# Proteome of the mouse hippocampus from young and aged C57BL/6 mice (rows 1–291 of 5250)

Whole hippocampi from both hemispheres were taken from young (3-month) and aged (20-month) C57BL/6 mice and lysed in SDS buffer. Each animal's digest was labelled with an isobaric TMTpro tag, and the pooled peptides were fractionated by hydrophilic interaction chromatography before LC-MS/MS. This page pools both age groups to show what the hippocampus contains overall.

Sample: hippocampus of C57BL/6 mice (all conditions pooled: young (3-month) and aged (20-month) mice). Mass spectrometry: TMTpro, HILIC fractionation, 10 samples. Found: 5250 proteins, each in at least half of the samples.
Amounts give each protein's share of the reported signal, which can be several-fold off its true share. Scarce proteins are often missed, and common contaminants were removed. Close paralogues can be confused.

gene_name	description	amount (%)
Sptan1	Spectrin alpha chain, non-erythrocytic 1	0.92
Sptbn1	Spectrin beta chain, non-erythrocytic 1	0.52
Dync1h1	Cytoplasmic dynein 1 heavy chain 1	0.46
Plec	Plectin	0.46
Map1a	Microtubule-associated protein 1A	0.43
Map2	Microtubule-associated protein 2	0.42
Eno1	Alpha-enolase	0.4
Map1b	Microtubule-associated protein 1B	0.37
Atp1a3	Sodium/potassium-transporting ATPase subunit alpha-3	0.33
Pclo	Protein piccolo	0.33
Bsn	Protein bassoon	0.31
Aldoa	Fructose-bisphosphate aldolase A	0.31
Aco2	Aconitate hydratase, mitochondrial	0.29
Dpysl2	Dihydropyrimidinase-related protein 2	0.29
Macf1	Microtubule-actin cross-linking factor 1, isoforms 1/2/3/4	0.29
Actb/Actg1	Actin, cytoplasmic 1	0.28
Sptbn2	Spectrin beta chain	0.28
Hspa8	Heat shock cognate 71 kDa protein	0.28
Ank2	Ankyrin-2	0.27
Camk2a	Calcium/calmodulin-dependent protein kinase type II subunit alpha	0.25
Gapdh	Glyceraldehyde-3-phosphate dehydrogenase	0.25
Cltc	Clathrin heavy chain 1	0.25
Mbp	Myelin basic protein	0.24
Myh10	Myosin-10	0.24
Ywhaz	14-3-3 protein zeta/delta	0.24
Cnp	2',3'-cyclic-nucleotide 3'-phosphodiesterase	0.24
Mdh2	Malate dehydrogenase, mitochondrial	0.23
Hk1	Hexokinase-1	0.22
Nsf	Vesicle-fusing ATPase	0.22
Map6	Microtubule-associated protein 6	0.21
Dnm1	Dynamin-1	0.21
Atp1b1	Sodium/potassium-transporting ATPase subunit beta-1	0.21
Myo5a	Unconventional myosin-Va	0.21
Nefm	Neurofilament medium polypeptide	0.2
Atp5f1a	ATP synthase F(1) complex subunit alpha, mitochondrial	0.2
Immt	MICOS complex subunit Mic60	0.2
Hsp90aa1	Heat shock protein HSP 90-alpha	0.2
Synj1	Synaptojanin-1	0.19
Vdac1	Non-selective voltage-gated ion channel VDAC1	0.19
Gfap	Glial fibrillary acidic protein	0.18
Pkm	Pyruvate kinase PKM	0.18
Dmxl2	DmX-like protein 2	0.17
Calm3/Calm2/Calm1/…	Calmodulin-3	0.17
Uba1	Ubiquitin-like modifier-activating enzyme 1	0.17
Ncam1	Neural cell adhesion molecule 1	0.17
Atp2b2	Plasma membrane calcium-transporting ATPase 2	0.17
Rps27a/Uba52/Ubb/…	Ubiquitin-ribosomal protein eS31 fusion protein	0.17
Hspa4	Heat shock 70 kDa protein 4	0.16
Ckb	Creatine kinase B-type	0.16
Gprin1	G protein-regulated inducer of neurite outgrowth 1	0.16
Ywhae	14-3-3 protein epsilon	0.16
Tubb4b	Tubulin beta-4B chain	0.16
Gpi	Glucose-6-phosphate isomerase	0.16
Eef1a1	Elongation factor 1-alpha 1	0.16
Tuba4a	Tubulin alpha-4A chain	0.16
Canx	Calnexin	0.16
Nefl	Neurofilament light polypeptide	0.15
Basp1	Brain acid soluble protein 1	0.15
Hsp90ab1	Heat shock protein HSP 90-beta	0.15
Ap2b1	AP-2 complex subunit beta	0.15
Syn1	Synapsin-1	0.15
Myh9	Myosin-9	0.15
Srcin1	SRC kinase signaling inhibitor 1	0.15
Ppia	Peptidyl-prolyl cis-trans isomerase A	0.15
Gap43	Neuromodulin	0.15
Atp6v1a	V-type proton ATPase catalytic subunit A	0.15
Uqcrc2	Cytochrome b-c1 complex subunit 2, mitochondrial	0.14
Got1	Aspartate aminotransferase, cytoplasmic	0.14
Plp1	Myelin proteolipid protein	0.14
Hspd1	60 kDa heat shock protein, mitochondrial	0.14
Ryr2	Ryanodine receptor 2	0.14
Dlg4	Disks large homolog 4	0.14
Fasn	Fatty acid synthase	0.14
Vcp	Transitional endoplasmic reticulum ATPase	0.14
Gnao1	Guanine nucleotide-binding protein G(o) subunit alpha	0.14
Epb41l3	Band 4.1-like protein 3	0.14
Tln2	Talin-2	0.14
Hsp90b1	Endoplasmin	0.14
Rock2	Rho-associated protein kinase 2	0.13
Amph	Amphiphysin	0.13
Ina	Alpha-internexin	0.13
Got2	Aspartate aminotransferase, mitochondrial	0.13
Clip1	CAP-Gly domain-containing linker protein 1	0.13
Mdh1	Malate dehydrogenase, cytoplasmic	0.13
Calr	Calreticulin	0.13
Map4	Microtubule-associated protein 4	0.13
Cadps	Calcium-dependent secretion activator 1	0.13
Atp1a2	Sodium/potassium-transporting ATPase subunit alpha-2	0.13
H1-4	Histone H1.4	0.12
Ncl	Nucleolin	0.12
Hspa4l	Heat shock 70 kDa protein 4L	0.12
Syngap1	Ras/Rap GTPase-activating protein SynGAP	0.12
Snca	Alpha-synuclein	0.12
Sptb	Spectrin beta chain, erythrocytic	0.12
H2bc12/H2bc3/H2bc7/…	Histone H2B type 1-K	0.12
Ank3	Ankyrin-3	0.12
Ppp3ca	Protein phosphatase 3 catalytic subunit alpha	0.12
Plcb1	1-phosphatidylinositol 4,5-bisphosphate phosphodiesterase beta-1	0.12
Opa1	Dynamin-like GTPase OPA1, mitochondrial	0.12
Atp5f1b	ATP synthase F(1) complex catalytic subunit beta, mitochondrial	0.12
Nbea	Neurobeachin	0.12
Tnr	Tenascin-R	0.12
Hspa5	Endoplasmic reticulum chaperone BiP	0.12
Pdia3	Protein disulfide-isomerase A3	0.11
Eea1	Early endosome antigen 1	0.11
Oxr1	Oxidation resistance protein 1	0.11
Actn4	Actinin alpha 4	0.11
Wdr1	WD repeat-containing protein 1	0.11
Pygb	Glycogen phosphorylase, brain form	0.11
Stxbp1	Syntaxin-binding protein 1	0.11
Pfkm	ATP-dependent 6-phosphofructokinase, muscle type	0.11
Sucla2	Succinate--CoA ligase [ADP-forming] subunit beta, mitochondrial	0.11
Syt1	Synaptotagmin-1	0.11
Dst	Dystonin	0.11
Hspa9	Stress-70 protein, mitochondrial	0.11
Erc2	ELKS/RAB6-interacting/CAST family member 2	0.11
Eef2	Elongation factor 2	0.11
Pgk1	Phosphoglycerate kinase 1	0.11
Stip1	Stress-induced-phosphoprotein 1	0.11
Add2	Beta-adducin	0.11
Cyfip2	Cytoplasmic FMR1-interacting protein 2	0.11
Gria2	Glutamate receptor 2	0.11
Itsn1	Intersectin-1	0.11
Clasp2	CLIP-associating protein 2	0.1
Add1	Alpha-adducin	0.1
Ap2a2	AP-2 complex subunit alpha-2	0.1
Dclk1	Serine/threonine-protein kinase DCLK1	0.1
Tpi1	Triosephosphate isomerase	0.1
Iqgap2	Ras GTPase-activating-like protein IQGAP2	0.1
Ndufs1	NADH-ubiquinone oxidoreductase 75 kDa subunit, mitochondrial	0.1
Rtn3	Reticulon-3	0.1
Ap2m1	AP-2 complex subunit mu	0.1
Cntn1	Contactin-1	0.1
Crym	Ketimine reductase mu-crystallin	0.1
Sh3gl2	Endophilin-A1	0.1
Cfl1	Cofilin-1	0.099
Syne1	Nesprin-1	0.099
Myo18a	Unconventional myosin-XVIIIa	0.099
Gpd2	Glycerol-3-phosphate dehydrogenase, mitochondrial	0.098
Rtn4	Reticulon-4	0.098
Vim	Vimentin	0.098
Pebp1	Phosphatidylethanolamine-binding protein 1	0.098
Psd3	PH and SEC7 domain-containing protein 3	0.097
Mapt	Microtubule-associated protein tau	0.097
Vdac2	Non-selective voltage-gated ion channel VDAC2	0.097
Ppfia3	Liprin-alpha-3	0.096
Atp1a1	Sodium/potassium-transporting ATPase subunit alpha-1	0.096
Ap3b2	AP-3 complex subunit beta-2	0.095
Tppp	Tubulin polymerization-promoting protein	0.095
Hnrnpa2b1	Heterogeneous nuclear ribonucleoproteins A2/B1	0.094
Atp8a1	Phospholipid-transporting ATPase IA	0.094
Hsph1	Heat shock protein 105 kDa	0.094
Pacsin1	Protein kinase C and casein kinase substrate in neurons protein 1	0.093
Ldhb	L-lactate dehydrogenase B chain	0.093
Dpp6	A-type potassium channel modulatory protein DPP6	0.093
Slc25a12	Electrogenic aspartate/glutamate antiporter SLC25A12, mitochondrial	0.092
Kif5c	Kinesin heavy chain isoform 5C	0.092
Lrp1	Prolow-density lipoprotein receptor-related protein 1	0.091
Shank2	SH3 and multiple ankyrin repeat domains 2	0.091
Ezr	Ezrin	0.091
Dctn1	Dynactin subunit 1	0.09
Aldoc	Fructose-bisphosphate aldolase C	0.09
Nefh	Neurofilament heavy polypeptide	0.09
Cttn	Src substrate cortactin	0.089
Gnb2	Guanine nucleotide-binding protein G(I)/G(S)/G(T) subunit beta-2	0.089
Slc25a5	ADP/ATP translocase 2	0.089
Camk2b	Calcium/calmodulin-dependent protein kinase type II subunit beta	0.089
Flna	Filamin-A	0.089
Nfasc	Neurofascin	0.088
Ckap5	Cytoskeleton-associated protein 5	0.088
Eif3a	Eukaryotic translation initiation factor 3 subunit A	0.088
Rtn1	Reticulon-1	0.088
Acat1	Acetyl-CoA acetyltransferase, mitochondrial	0.086
Ctnna2	Catenin alpha-2	0.086
Cracdl	Capping protein inhibiting regulator of actin like	0.086
Baiap2	BAR/IMD domain-containing adapter protein 2	0.085
Atp6v1b2	V-type proton ATPase subunit B, brain isoform	0.085
Crmp1	Dihydropyrimidinase-related protein 1	0.085
Cand1	Cullin-associated NEDD8-dissociated protein 1	0.085
Cacna2d1	Voltage-dependent calcium channel subunit alpha-2/delta-1	0.084
Hbb-bs	Beta-globin	0.084
Caskin1	Caskin-1	0.084
Aars1	Alanine--tRNA ligase, cytoplasmic	0.084
Nckap1	Nck-associated protein 1	0.083
Actn1	F-actin cross-linking protein	0.083
Ptk2b	Protein-tyrosine kinase 2-beta	0.083
Gda	Guanine deaminase	0.083
Mink1	Misshapen-like kinase 1	0.083
Tkt	Transketolase	0.083
Grin1	Glutamate receptor ionotropic, NMDA 1	0.082
Epb41l2	Band 4.1-like protein 2	0.082
Ldha	L-lactate dehydrogenase A chain	0.082
Kif21a	Kinesin-like protein KIF21A	0.081
Lmna	Prelamin-A/C	0.081
Atp2a2	Sarcoplasmic/endoplasmic reticulum calcium ATPase 2	0.081
Atp2b1	Plasma membrane calcium-transporting ATPase 1	0.08
Cct8	T-complex protein 1 subunit theta	0.079
Ywhah	14-3-3 protein eta	0.079
Epb41l1	Band 4.1-like protein 1	0.079
Itpr1	Inositol 1,4,5-trisphosphate-gated calcium channel ITPR1	0.079
Stx1b	Syntaxin-1B	0.079
Pgm1	Phosphoglucomutase-1	0.079
Srgap3	SLIT-ROBO Rho GTPase-activating protein 3	0.079
Dld	Dihydrolipoyl dehydrogenase, mitochondrial	0.079
Npepps	Puromycin-sensitive aminopeptidase	0.079
Oxct1	Succinyl-CoA:3-ketoacid coenzyme A transferase 1, mitochondrial	0.078
Tpr	Nucleoprotein TPR	0.078
Gatd3	Glutamine amidotransferase-like class 1 domain-containing protein 3, mitochondrial	0.078
Psip1	PC4 and SFRS1-interacting protein	0.078
Ptprz1	Receptor-type tyrosine-protein phosphatase zeta	0.077
Vps13c	Intermembrane lipid transfer protein VPS13C	0.077
Pc	Pyruvate carboxylase, mitochondrial	0.077
Ckmt1	Creatine kinase U-type, mitochondrial	0.077
Eprs1	Bifunctional glutamate/proline--tRNA ligase	0.076
Aldh1l1	Cytosolic 10-formyltetrahydrofolate dehydrogenase	0.076
Atp2b3	Calcium-transporting ATPase	0.075
Idh3a	Isocitrate dehydrogenase [NAD] subunit alpha, mitochondrial	0.075
Usp5	Ubiquitin carboxyl-terminal hydrolase 5	0.075
Cap2	Adenylyl cyclase-associated protein 2	0.075
Eif4g1	Eukaryotic translation initiation factor 4 gamma 1	0.074
Uqcrc1	Cytochrome b-c1 complex subunit 1, mitochondrial	0.074
Coro1a	Coronin-1A	0.074
Gstp1/Gstp2	Glutathione S-transferase P 1	0.074
Prkcg	Protein kinase C gamma type	0.073
Hspa12a	Heat shock 70 kDa protein 12A	0.073
Cs	Citrate synthase, mitochondrial	0.073
Snap91	Clathrin coat assembly protein AP180	0.072
Eef1a2	Elongation factor 1-alpha 2	0.072
Map2k1	Dual specificity mitogen-activated protein kinase kinase 1	0.072
Atp6v0a1	V-type proton ATPase 116 kDa subunit a 1	0.072
Tmsb4x	Thymosin beta-4	0.072
Slc3a2	Amino acid transporter heavy chain SLC3A2	0.071
Ap3d1	AP-3 complex subunit delta-1	0.071
Nrcam	Neuronal cell adhesion molecule	0.071
Clta	Clathrin light chain	0.071
Pdha1	Pyruvate dehydrogenase E1 component subunit alpha, somatic form, mitochondrial	0.071
Septin5	Septin	0.071
Rab3a	Ras-related protein Rab-3A	0.07
Dnm1l	Dynamin-1-like protein	0.07
Prdx1	Peroxiredoxin-1	0.07
Septin7	Septin-7	0.07
Ppp1r9b	Neurabin-2	0.07
Myh11	Myosin-11	0.069
Dars1	Aspartate--tRNA ligase, cytoplasmic	0.069
Ndufv1	NADH dehydrogenase [ubiquinone] flavoprotein 1, mitochondrial	0.069
Mthfd1	C-1-tetrahydrofolate synthase, cytoplasmic	0.069
Napg	Gamma-soluble NSF attachment protein	0.069
Gdi2	Rab GDP dissociation inhibitor beta	0.069
Afdn	Afadin	0.069
Dlg2	Disks large homolog 2	0.069
Anxa6	Annexin A6	0.069
Hba	Hemoglobin subunit alpha	0.068
Arpc1a	Actin-related protein 2/3 complex subunit 1A	0.068
Pgam1	Phosphoglycerate mutase 1	0.068
Dlst	Dihydrolipoyllysine-residue succinyltransferase component of 2-oxoglutarate dehydrogenase complex, mitochondrial	0.068
Eno2	Gamma-enolase	0.068
Gstm1	Glutathione S-transferase Mu 1	0.068
Rrbp1	Ribosome-binding protein 1	0.068
Aldh2	Aldehyde dehydrogenase, mitochondrial	0.068
Pi4ka	Phosphatidylinositol 4-kinase alpha	0.068
Letm1	Mitochondrial proton/calcium exchanger protein	0.068
Ahnak	AHNAK nucleoprotein	0.068
Vcl	Vinculin	0.067
Ddb1	DNA damage-binding protein 1	0.067
Aak1	AP2-associated protein kinase 1	0.067
Ppp1r12a	Protein phosphatase 1 regulatory subunit 12A	0.067
Hnrnpu	Heterogeneous nuclear ribonucleoprotein U	0.067
Sptbn4	Spectrin beta chain	0.066
Plxna4	Plexin-A4	0.066
Hadha	Trifunctional enzyme subunit alpha, mitochondrial	0.066
Cep170b	Centrosomal protein of 170 kDa protein B	0.066
Pura	Transcriptional activator protein Pur-alpha	0.065
Eif4a2	Eukaryotic initiation factor 4A-II	0.065
Sdha	Succinate dehydrogenase [ubiquinone] flavoprotein subunit, mitochondrial	0.065
Prkca	Protein kinase C	0.065
Pdcd6ip	Programmed cell death 6-interacting protein	0.065
Dlg3	Disks large homolog 3	0.065
Hspa1a/Hspa1b	Heat shock 70 kDa protein 1A	0.065
Lrpprc	Leucine-rich PPR motif-containing protein, mitochondrial	0.065
Usp9x	Ubiquitin carboxyl-terminal hydrolase 9X	0.064
Yars	Tyrosine--tRNA ligase	0.064
Bin1	Myc box-dependent-interacting protein 1	0.064
Mtcl3	Microtubule cross-linking factor 3	0.064
Hnrnpul2	Heterogeneous nuclear ribonucleoprotein U-like protein 2	0.064
Glud1	Glutamate dehydrogenase 1, mitochondrial	0.064
Sfxn3	Sideroflexin-3	0.064
Lmnb2	Lamin-B2	0.064
Ugp2	UTP--glucose-1-phosphate uridylyltransferase	0.064
Atp5pd	ATP synthase peripheral stalk subunit d, mitochondrial	0.063
Aldh6a1	Methylmalonate-semialdehyde/malonate-semialdehyde dehydrogenase [acylating], mitochondrial	0.063
Septin3	Neuronal-specific septin-3	0.063

The most abundant proteins are the neuronal membrane skeleton and microtubule machinery, including non-erythrocytic spectrins, ankyrin-2, MAP1A, MAP1B and MAP2. The active-zone scaffolds piccolo and bassoon and CaMKII alpha reflect the synapse-rich tissue. Glia also contribute: GFAP marks astrocytes, while myelin basic protein and CNP mark oligodendrocyte myelin.